**SRP72 – Signal recognition particle subunit SRP72, Sus scrofa**

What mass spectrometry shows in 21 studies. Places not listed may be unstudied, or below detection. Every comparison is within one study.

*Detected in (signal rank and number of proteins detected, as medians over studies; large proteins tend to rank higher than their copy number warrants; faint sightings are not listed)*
* pancreas: rank 830 of 6500 (2 studies, 640 to 1000)
* granulosa cells: rank 800 of 3700 (2 studies, 660 to 950)
* endometrium: rank 970 of 5100 (1 study)
* peripheral blood mononuclear cells: rank 1000 of 2800 (1 study)
* anterior pituitary cells: rank 1600 of 6400 (1 study)
* pancreatic ductal organoids: rank 1900 of 8300 (1 study)
* duodenum: rank 1200 of 3500 (1 study)
* lung lower lobe: rank 1200 of 3200 (1 study)
* liver: rank 1600 of 5600 (1 study)
* cecum: rank 1300 of 3500 (1 study)
* proximal colon: rank 1300 of 3500 (1 study)
* breast: rank 1100 of 2200 (1 study)
* lung upper lobe: rank 1300 of 2900 (1 study)
* vocal fold: rank 970 of 1600 (1 study)
* IPEC-J2 cells: rank 1100 of 2000 (1 study)
* stomach pylorus: rank 1400 of 3000 (1 study)
* jejunum: rank 1500 of 3500 (1 study)
* distal colon: rank 1500 of 3200 (1 study)
* IPEC-J2 cells (Sus scrofa with Salmonella enterica): rank 1200 of 2100 (1 study)
* kidney: rank 1600 of 3300 (1 study)
* lung: rank 2200 of 6100 (1 study)
* airway leukocytes: rank 1400 of 2400 (1 study)
* lung: rank 2000 of 4600 (1 study)
* left ventricle: rank 2100 of 5000 (1 study)
* left atrium: rank 2200 of 5200 (1 study)
* right atrium: rank 2300 of 5200 (1 study)
* right ventricle: rank 2400 of 5000 (1 study)
* cerebral cortex: rank 2300 of 4600 (1 study)
* caudate nucleus: rank 2500 of 5100 (1 study)
* ileum: rank 2100 of 3300 (1 study)
* longissimus dorsi muscle: rank 3400 of 5100 (1 study)

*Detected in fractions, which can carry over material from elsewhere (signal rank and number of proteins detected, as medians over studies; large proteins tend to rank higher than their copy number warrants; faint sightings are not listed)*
* breast, decellularized extracellular matrix: rank 300 of 1300 (1 study)